Title: Proteins of untreated human blood plasma

Human blood plasma was digested with trypsin without any removal of abundant proteins and analysed by shotgun LC-MS/MS. Proteins were ranked by spectral counts. This untreated plasma is the baseline for a workflow built to reach middle- and low-abundance glycoproteins.

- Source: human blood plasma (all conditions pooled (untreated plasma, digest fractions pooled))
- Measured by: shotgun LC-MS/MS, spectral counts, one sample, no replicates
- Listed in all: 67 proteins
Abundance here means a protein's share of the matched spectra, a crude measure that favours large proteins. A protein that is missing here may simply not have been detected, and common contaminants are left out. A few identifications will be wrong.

1. ALB | 47%
2. IGHG1 | 7.5%
3. IGHG2 | 4.9%
4. TF | 3.7%
5. FGA | 3.3%
6. C3 | 2.8%
7. IGKC | 2.8%
8. IGHA1 | 2.8%
9. FGB | 2.7%
10. HP | 2%
11. APOA1 | 2%
12. FGG | 1.3%
13. GC | 1.2%
14. A2M | 1.2%
15. IGLC2 | 1.1%
16. HPX | 1%
17. SERPINA1 | 0.92%
18. CFH | 0.78%
19. APOA2 | 0.74%
20. CP | 0.68%
21. APOH | 0.56%
22. A1BG | 0.55%
23. C4A | 0.51%
24. AHSG | 0.51%
25. IGHM | 0.49%
26. APOB | 0.46%
27. PLG | 0.4%
28. KNG1 | 0.38%
29. ITIH2 | 0.36%
30. IGHA2 | 0.35%
31. SERPINC1 | 0.34%
32. C4BPA | 0.27%
33. F2 | 0.26%
34. APOA4 | 0.26%
35. VTN | 0.25%
36. CFB | 0.23%
37. IGHG4 | 0.23%
38. ITIH1 | 0.2%
39. ORM1 | 0.2%
40. ITIH4 | 0.2%
41. FN1 | 0.17%
42. SERPINA3 | 0.13%
43. HBA1 | 0.13%
44. HRG | 0.13%
45. IGHV3-48 | 0.1%
46. RBP4 | 0.1%
47. PGLYRP2 | 0.1%
48. AZGP1 | 0.1%
49. HBB | 0.1%
50. C9 | 0.1%
51. APOC3 | 0.091%
52. IGKV2-30 | 0.091%
53. APOD | 0.078%
54. CLU | 0.078%
55. GSN | 0.078%
56. AMBP | 0.078%
57. C8A | 0.065%
58. CD5L | 0.065%
59. SERPINF2 | 0.052%
60. KLKB1 | 0.052%
61. C6 | 0.039%
62. C1R | 0.039%
63. IGKV3-20 | 0.039%
64. C1QB | 0.039%
65. C8B | 0.039%
66. IGHG3 | 0.039%
67. C1S | 0.039%

Albumin leads the list, followed by immunoglobulin chains, serotransferrin, the fibrinogen chains and complement C3. This reflects the few very abundant proteins that dominate plasma, and the fibrinogen chains show that this is plasma rather than serum. Hemoglobin alpha and beta are present at low levels, which points to slight red-cell lysis.